Sf3a1 (Splicing factor 3A subunit 1) in Mus musculus (entries 1 to 221 of 442)

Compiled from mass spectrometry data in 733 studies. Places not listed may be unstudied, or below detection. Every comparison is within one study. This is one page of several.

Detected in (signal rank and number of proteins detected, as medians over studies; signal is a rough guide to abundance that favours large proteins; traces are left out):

• spermatogonia | rank 200 of 5900 (2 studies, 170 to 230)
• E0771 cells | rank 210 of 6000 (1 study)
• embryo head | rank 240 of 7400 (1 study)
• orthotopic ovarian tumor | rank 89 of 930 (1 study)
• spermatocytes | rank 250 of 7000 (1 study)
• spinal cord stem cell cultures | rank 210 of 4900 (1 study)
• ML-1 cells | rank 260 of 7000 (1 study)
• Hoxb8-FL cells | rank 160 of 2600 (1 study)
• B cells | rank 260 of 6000 (3 studies, 220 to 400)
• colon epithelium (Mus musculus with Citrobacter rodentium) | rank 280 of 6300 (1 study)
• spleen B cells | rank 270 of 5900 (2 studies, 250 to 300)
• posterior presomitic mesoderm | rank 310 of 7400 (1 study)
• neocortex | rank 270 of 5100 (1 study)
• spleen T cells | rank 220 of 3300 (1 study)
• anterior presomitic mesoderm | rank 330 of 7500 (1 study)
• Th2 cells | rank 320 of 7200 (2 studies, 220 to 420)
• B16-F10 cells | rank 330 of 7400 (1 study)
• blood progenitor cells | rank 360 of 8300 (1 study)
• activated B cells | rank 360 of 7800 (2 studies, 330 to 390)
• somites | rank 360 of 7500 (1 study)
• forebrain | rank 370 of 7600 (1 study)
• hepatoma cells | rank 410 of 8600 (1 study)
• lymph node T cells | rank 370 of 7000 (1 study)
• Th17 cells | rank 300 of 4600 (2 studies, 120 to 480)
• activated splenocytes | rank 320 of 5000 (1 study)
• liver sinusoidal endothelial cells | rank 360 of 6500 (1 study)
• dendritic cells | rank 110 of 560 (1 study)
• induced regulatory T cells | rank 280 of 3800 (1 study)
• hematopoietic stem cells | rank 180 of 1500 (3 studies, 170 to 750)
• head | rank 360 of 5800 (1 study)
• naive CD8+ T cells | rank 330 of 4700 (2 studies, 280 to 380)
• dentate gyrus granule cell layer | rank 300 of 3700 (1 study)
• dorsal root ganglion macrophages | rank 210 of 1900 (1 study)
• retinal progenitor cells | rank 340 of 4700 (1 study)
• lung fibroblasts | rank 440 of 7100 (1 study)
• bone marrow pro/pre-B cells | rank 340 of 4200 (1 study)
• MutuDC cells | rank 430 of 6400 (1 study)
• preMegE bone marrow progenitors | rank 340 of 4200 (1 study)
• alveolar type 2 cells | rank 330 of 3700 (1 study)
• B16 cells | rank 400 of 5600 (1 study)
• MH22a cells | rank 440 of 6300 (1 study)
• RIL-175 cells | rank 240 of 1900 (1 study)
• Ba/F3 cells | rank 400 of 4900 (3 studies, 390 to 410)
• CD8+ T cells | rank 460 of 6500 (15 studies, middle half 330 to 710)
• muscle satellite cells | rank 300 of 2700 (1 study)
• AML cells | rank 440 of 5600 (1 study)
• round spermatids | rank 470 of 6100 (2 studies, 220 to 720)
• gastruloids | rank 430 of 5000 (1 study)
• MIN6 cells | rank 460 of 5600 (2 studies, 41 to 890)
• preCFU-E bone marrow progenitors | rank 420 of 4400 (1 study)
• kidney medullary cells | rank 410 of 4200 (1 study)
• pre-B cells | rank 350 of 3000 (2 studies, 250 to 450)
• T-cell blasts | rank 420 of 4100 (1 study)
• CD4+ T cells | rank 510 of 6100 (9 studies, middle half 350 to 590)
• LLC cells | rank 490 of 5500 (1 study)
• T cells | rank 470 of 5100 (4 studies, 180 to 690)
• cytotoxic T cells | rank 540 of 6600 (5 studies, 410 to 580)
• fibroblasts | rank 540 of 6400 (2 studies, 400 to 670)
• neural retina | rank 540 of 6200 (2 studies, 330 to 760)
• lineage-negative bone marrow cells | rank 440 of 4000 (1 study)
• cortical neurons (Mus musculus with West Nile virus) | rank 480 of 4800 (1 study)
• marginal zone B cells | rank 490 of 4900 (1 study)
• splenic marginal zone B cells | rank 500 of 4900 (1 study)
• peritoneal mast cells | rank 490 of 4700 (1 study)
• pluripotent stem cells | rank 600 of 7000 (1 study)
• microglia | rank 550 of 6000 (9 studies, middle half 470 to 1200)
• cortical projection neurons | rank 270 of 1400 (1 study)
• spinal cord neural stem cells | rank 530 of 5400 (1 study)
• embryonic stem cells | rank 510 of 4900 (26 studies, middle half 410 to 730)
• peritoneal exudate cells | rank 500 of 4700 (1 study)
• tail tendon | rank 360 of 2300 (1 study)
• inhibitory forebrain neurons | rank 460 of 3800 (1 study)
• glomeruli | rank 740 of 9700 (1 study)
• KPK cells | rank 450 of 3700 (1 study)
• LM3 cells | rank 570 of 5800 (1 study)
• Pfa1 cells | rank 480 of 4100 (1 study)
• ovary | rank 640 of 6900 (2 studies, 630 to 660)
• intestinal organoids | rank 530 of 4600 (3 studies, 480 to 810)
• natural killer cells | rank 540 of 4600 (2 studies, 250 to 830)
• colon epithelial cells | rank 560 of 4700 (5 studies, 360 to 830)
• TtT/GF cells | rank 360 of 2000 (1 study)
• bone marrow monocytes | rank 520 of 4100 (1 study)
• KP-1 cells | rank 500 of 3600 (1 study)
• lung adenocarcinoma cells | rank 620 of 5500 (1 study)
• LSK hematopoietic stem and progenitor cells | rank 340 of 1500 (1 study)
• RAW264.7 cells | rank 600 of 4900 (5 studies, 400 to 1300)
• NIH-3T3 cells | rank 590 of 4600 (8 studies, middle half 520 to 680)
• skin fibroblasts | rank 640 of 5400 (1 study)
• leukemia stem cells | rank 690 of 6100 (2 studies, 570 to 800)
• liver endothelial cells | rank 570 of 4100 (1 study)
• fetal liver HSPCs | rank 560 of 3800 (1 study)
• pancreatic epithelial cells | rank 670 of 5400 (1 study)
• blood basophils | rank 560 of 3700 (1 study)
• blastocyst | rank 590 of 4200 (5 studies, 450 to 890)
• CGR8 cells | rank 720 of 6000 (1 study)
• neural progenitor cells | rank 450 of 2400 (3 studies, 400 to 670)
• activated CD4+ T cells | rank 630 of 4600 (2 studies, 590 to 670)
• femur | rank 740 of 6200 (1 study)
• CLU177 cells | rank 600 of 4100 (1 study)
• intestinal crypts | rank 580 of 3800 (2 studies, 210 to 940)
• bone marrow inflammatory monocytes | rank 770 of 6700 (1 study)
• mIMCD-3 cells | rank 670 of 5100 (2 studies, 460 to 880)
• cortical GFP-negative cells | rank 600 of 3900 (2 studies, 590 to 600)
• testis | rank 680 of 5200 (9 studies, middle half 510 to 880)
• embryonic cerebral cortex | rank 740 of 6200 (2 studies, 550 to 940)
• back skin | rank 570 of 3600 (1 study)
• pancreatic cancer organoids | rank 680 of 5100 (1 study)
• thymus | rank 860 of 7800 (3 studies, 630 to 1300)
• BV-2 cells | rank 760 of 6000 (5 studies, 570 to 1400)
• abscess interface (Mus musculus with Staphylococcus aureus) | rank 460 of 2200 (1 study)
• podocytes | rank 720 of 5500 (2 studies, 600 to 840)
• osteoclasts | rank 580 of 3400 (1 study)
• pancreatic cancer cells | rank 840 of 7100 (1 study)
• naive CD4+ T cells | rank 590 of 3500 (4 studies, 240 to 820)
• Neuro-2a cells | rank 730 of 5200 (4 studies, 410 to 1200)
• bone marrow neutrophils | rank 640 of 4000 (3 studies, 600 to 1000)
• diaphragm | rank 790 of 6100 (1 study)
• splenic CD4+ T cells | rank 420 of 1700 (1 study)
• IMG microglial cells | rank 910 of 7700 (2 studies, 890 to 930)
• preosteoclasts | rank 770 of 5600 (1 study)
• hippocampal CA pyramidal cell layer | rank 640 of 3800 (1 study)
• glomerular endothelial cells | rank 660 of 4000 (1 study)
• neuroblastoma tumor | rank 940 of 8200 (2 studies, 830 to 1100)
• forebrain excitatory neurons | rank 720 of 4700 (1 study)
• retina | rank 580 of 3000 (16 studies, middle half 470 to 880)
• EpH4 cells | rank 450 of 1800 (1 study)
• muscle stem cells | rank 810 of 5900 (2 studies, 490 to 1100)
• forearm bone | rank 850 of 6400 (1 study)
• cortical thymic epithelial cells | rank 580 of 2900 (1 study)
• primary myoblasts | rank 760 of 5000 (2 studies, 340 to 1200)
• Hoxb8 progenitor cells | rank 740 of 4800 (1 study)
• colon absorptive progenitor cells | rank 440 of 1600 (1 study)
• pelvis | rank 840 of 6100 (1 study)
• rod photoreceptors | rank 350 of 1100 (1 study)
• iKras PDAC cells | rank 780 of 5100 (1 study)
• cerebral microvessels | rank 520 of 2300 (1 study)
• mammary tumor cells | rank 570 of 2800 (2 studies, 340 to 800)
• J774A.1 cells | rank 860 of 5900 (1 study)
• colon crypt stem cells | rank 450 of 1600 (1 study)
• lung neutrophils | rank 710 of 4000 (2 studies, 590 to 820)
• spleen | rank 900 of 6300 (12 studies, middle half 620 to 1200)
• cortical cultures | rank 590 of 2700 (2 studies, 370 to 800)
• kidney abscess (Mus musculus with Staphylococcus aureus) | rank 520 of 2100 (1 study)
• Y1 cells | rank 670 of 3400 (1 study)
• BMA3.1A7 cells | rank 860 of 5500 (1 study)
• intestine | rank 910 of 6000 (4 studies, 600 to 960)
• macrophages | rank 880 of 5500 (2 studies, 800 to 960)
• neural stem cells | rank 710 of 3600 (4 studies, 500 to 1000)
• cortical cultures (Mus musculus with Human alphaherpesvirus 1) | rank 760 of 4100 (1 study)
• cardiac outflow tract | rank 950 of 6200 (1 study)
• mini-oocytes | rank 940 of 6000 (1 study)
• colon enterocytes | rank 470 of 1500 (1 study)
• NCU10K cells | rank 730 of 3600 (1 study)
• NSC-34 cells | rank 980 of 6300 (1 study)
• mesangial cells | rank 730 of 3500 (1 study)
• colon secretory progenitor cells | rank 420 of 1100 (1 study)
• lung tumor | rank 890 of 5000 (2 studies, 200 to 1600)
• immortalized bone marrow-derived macrophages | rank 830 of 4400 (5 studies, 200 to 1000)
• immortalized macrophages | rank 740 of 3400 (2 studies, 510 to 960)
• colon (Mus musculus with Citrobacter rodentium) | rank 880 of 4700 (1 study)
• activated T cells | rank 610 of 2300 (1 study)
• spinal cord macrophages | rank 1200 of 8400 (1 study)
• lung tumor-derived cells | rank 550 of 1800 (1 study)
• cone photoreceptors | rank 430 of 1100 (1 study)
• hematopoietic progenitor cells | rank 1100 of 6600 (1 study)
• kidney glomerulus | rank 1200 of 8800 (1 study)
• small cell lung cancer cells | rank 990 of 5700 (1 study)
• ileum | rank 1000 of 6100 (1 study)
• MEF cells | rank 950 of 5100 (1 study)
• cortical neurons | rank 940 of 4900 (9 studies, middle half 470 to 1200)
• forepaw | rank 790 of 3500 (1 study)
• embryonic fibroblasts | rank 940 of 4800 (26 studies, middle half 650 to 1200)
• reprogrammed hepatocytes | rank 840 of 3800 (1 study)
• splenic red pulp macrophages | rank 1100 of 6400 (1 study)
• bone marrow-derived macrophages | rank 980 of 5100 (11 studies, middle half 680 to 1400)
• colon tuft cells | rank 410 of 830 (1 study)
• proximal colon | rank 1100 of 5900 (1 study)
• bone marrow | rank 960 of 4400 (4 studies, 560 to 1300)
• distal colon | rank 1100 of 6000 (1 study)
• synovial fluid cells | rank 810 of 3100 (1 study)
• small intestine | rank 1100 of 6000 (2 studies, 940 to 1300)
• peritoneal macrophages | rank 1200 of 6800 (1 study)
• jejunum | rank 1100 of 5400 (3 studies, 1000 to 1800)
• kidney cortex | rank 640 of 1800 (1 study)
• large intestine | rank 1300 of 7300 (1 study)
• Renca cells | rank 470 of 920 (1 study)
• gastric epithelial cells | rank 1000 of 4400 (1 study)
• mast cells | rank 1300 of 6600 (1 study)
• Hepa 1-6 cells | rank 1200 of 6100 (2 studies, 1000 to 1400)
• pancreatic islets | rank 1200 of 5700 (6 studies, 910 to 2000)
• astrocytes | rank 1300 of 6800 (2 studies, 700 to 1900)
• alveolar macrophages | rank 1000 of 4000 (1 study)
• γδT17 cells | rank 1200 of 6100 (1 study)
• tenocytes | rank 1300 of 6200 (1 study)
• small intestine epithelium | rank 1100 of 4200 (2 studies, 850 to 1300)
• intestinal epithelial cells | rank 1400 of 7300 (1 study)
• C2C12 cells | rank 1300 of 6100 (2 studies, 910 to 1700)
• cecum | rank 1100 of 4200 (1 study)
• renal proximal tubule cells | rank 750 of 2000 (1 study)
• lymph node fibroblastic reticular cells | rank 880 of 2800 (1 study)
• RAW264.7 cells (Mus musculus with Streptococcus suis) | rank 890 of 2800 (1 study)
• calvaria | rank 1100 of 4600 (1 study)
• N9 microglia | rank 1300 of 6300 (1 study)
• CT26 cells | rank 780 of 2100 (1 study)
• cultured microglia | rank 1400 of 7000 (1 study)
• cardiac endothelial cells | rank 800 of 2100 (1 study)
• Pfa1 embryonic fibroblasts | rank 760 of 1900 (1 study)
• embryo | rank 1300 of 5400 (2 studies, 360 to 2200)
• bEnd.3 cells | rank 1300 of 5300 (2 studies, 600 to 2000)
• blood myeloid cells | rank 1400 of 6000 (1 study)
• glomerulus | rank 1200 of 4200 (5 studies, 930 to 2100)
• hepatocytes | rank 1300 of 5300 (4 studies, 720 to 1600)
• stomach | rank 1600 of 7700 (3 studies, 920 to 1800)
• MPC3 cells | rank 930 of 2500 (1 study)
• Paneth cells | rank 1200 of 4600 (1 study)
• Paneth cells (Mus musculus with Salmonella enterica) | rank 1200 of 4600 (1 study)
• lens | rank 1000 of 3100 (2 studies, 960 to 1100)
• kidney | rank 1400 of 5800 (20 studies, middle half 1200 to 1900)
• paw skin | rank 1600 of 6900 (2 studies, 1500 to 1600)
• cortical astrocytes | rank 1500 of 6500 (1 study)
• prefrontal cortex | rank 1400 of 5600 (4 studies, 1200 to 2100)